Title: Heterogeneous nuclear ribonucleoprotein C (Hnrnpc), Rattus norvegicus

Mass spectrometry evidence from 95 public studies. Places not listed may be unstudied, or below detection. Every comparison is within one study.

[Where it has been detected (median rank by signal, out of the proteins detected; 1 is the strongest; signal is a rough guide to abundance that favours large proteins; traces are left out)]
  heart primordium | #97 of 7200 (1 study)
  atrial cardiomyocytes | #110 of 4400 (1 study)
  primitive heart tube | #180 of 7100 (1 study)
  R28 cells | #160 of 4200 (1 study)
  oligodendrocyte precursor cells | #150 of 3400 (1 study)
  spleen | #150 of 2600 (1 study)
  INS-1 832/13 cells | #190 of 3200 (1 study)
  bone marrow mesenchymal stromal cells | #290 of 7300 (1 study)
  lung | #300 of 5100 (3 studies, 260 to 400)
  INS-1 cells | #300 of 5000 (1 study)
  ependymal cells | #160 of 1100 (1 study)
  testis | #270 of 3000 (4 studies, 190 to 370)
  cerebellum molecular layer | #360 of 5100 (1 study)
  submandibular gland | #360 of 4700 (1 study)
  cortical neurons | #390 of 4700 (1 study)
  ovary | #310 of 2400 (1 study)
  glomerulus | #550 of 6200 (1 study)
  prostate | #450 of 3900 (1 study)
  cerebellar white matter | #530 of 4900 (1 study)
  neurointermediate lobe of pituitary | #700 of 7800 (1 study)
  skin | #230 of 780 (1 study)
  medial amygdala | #590 of 4500 (1 study)
  INS-1E cells | #720 of 6300 (2 studies, 530 to 920)
  kidney tubules | #720 of 5900 (1 study)
  kidney | #590 of 4000 (6 studies, 400 to 960)
  retina | #220 of 520 (2 studies, 220 to 230)
  astrocytes | #460 of 2200 (2 studies, 400 to 530)
  cardiomyocyte-neuron co-culture | #500 of 2500 (1 study)
  NR8383 cells | #620 of 3700 (2 studies, 350 to 890)
  cardiomyocytes | #670 of 4000 (3 studies, 280 to 880)
  visual cortex | #480 of 1900 (1 study)
  left atrium | #840 of 5600 (1 study)
  colon | #480 of 1800 (1 study)
  right atrium | #880 of 5700 (1 study)
  heart left ventricle | #680 of 3300 (4 studies, 530 to 1000)
  brain | #640 of 2800 (5 studies, 570 to 1200)
  heart ventricle | #560 of 2100 (1 study)
  nucleus accumbens | #940 of 5900 (2 studies, 830 to 1000)
  liver | #650 of 2800 (13 studies, middle half 590 to 1000)
  hippocampus | #820 of 4400 (9 studies, middle half 760 to 1000)
  lateral septum | #790 of 3800 (1 study)
  skeletal muscle | #670 of 2600 (2 studies, 590 to 760)
  heart | #880 of 4200 (7 studies, 500 to 1200)
  spinal cord | #1000 of 5500 (4 studies, 520 to 3600)
  cerebral cortex | #920 of 3900 (1 study)
  liver microtissues | #440 of 880 (1 study)
  periodontal ligament | #360 of 600 (1 study)
  C6 cells | #500 of 1100 (2 studies, 340 to 660)
  medial prefrontal cortex | #1100 of 4500 (1 study)
  left ventricle | #1200 of 5400 (1 study)
  RCS cells | #930 of 3400 (1 study)
  PC12 cells | #1000 of 3600 (3 studies, 120 to 1100)
  right ventricle | #1200 of 5300 (1 study)
  neocortex | #1000 of 3300 (1 study)
  cultured neuronal cells | #1600 of 6300 (1 study)
  muscle | #850 of 1400 (1 study)
  spinal dorsal horn | #930 of 1700 (1 study)
  frontal cortex | #1800 of 5800 (2 studies, 710 to 2800)

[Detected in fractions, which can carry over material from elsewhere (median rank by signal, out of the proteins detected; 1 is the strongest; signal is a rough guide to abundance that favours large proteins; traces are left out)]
  forebrain, nucleus | #31 of 850 (1 study)
  spermatids, manchette | #80 of 1700 (1 study)
  INS-1E cells, nucleus | #190 of 9300 (1 study)
  liver, microsomes | #310 of 5400 (1 study)
  PC12 cells, culture medium | #220 of 1900 (1 study)
  right ventricle, mitochondria | #440 of 2500 (1 study)
  hippocampus, synaptoneurosomes | #560 of 3800 (1 study)
  INS-1E cells, membranes | #950 of 9300 (1 study)
  brain, synaptic vesicles | #590 of 3200 (1 study)
  cultured neuronal cells, culture medium | #600 of 2900 (1 study)

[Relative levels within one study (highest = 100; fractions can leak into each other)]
  spleen 100, testis 77, lung 58, kidney 52, down to skeletal muscle 16
  testis 100, lung 74, kidney 70, skeletal muscle 33
  fractions of INS-1E cells: nucleus 100, whole 12, membranes 11, cytoplasm 3

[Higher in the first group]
  rat PC12 cells (total cell lysate) | ATG5 knockout vs wild type | 3.1x (n=3)
  primary cells from DMBA-induced mammary tumours of female Wistar rats, expanded in culture | 3D spheroid culture vs 2D monolayer culture | 1.6x (n=5)

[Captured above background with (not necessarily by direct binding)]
  RNA-interactome-capture pull-downs from cultured neonatal rat cardiomyocytes | UV crosslinked vs non-crosslinked, phenylephrine-treated cells | 2.4x (n=2)

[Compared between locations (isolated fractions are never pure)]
  Rattus norvegicus INS-1E cells | cytoplasm vs total lysate | 5.9x lower (n=3)
  Rattus norvegicus INS-1E cells | nucleus vs total lysate | 8x higher (n=3)
  Rattus norvegicus | skeletal muscle vs liver, both fresh frozen | 2.3x lower (n=4)
  Rattus norvegicus | leg muscle vs kidney | 1.8x lower (n=4)
  Rattus norvegicus | testis vs liver, both fresh frozen | 1.8x higher (n=4)
  Rattus norvegicus | testis vs liver | 1.6x higher (n=3)

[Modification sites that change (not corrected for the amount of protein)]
  S234 phosphorylation (G3V9R8): differentiated rat L6 myotubes | hyperosmotic stress vs untreated | 7.1x lower (n=3)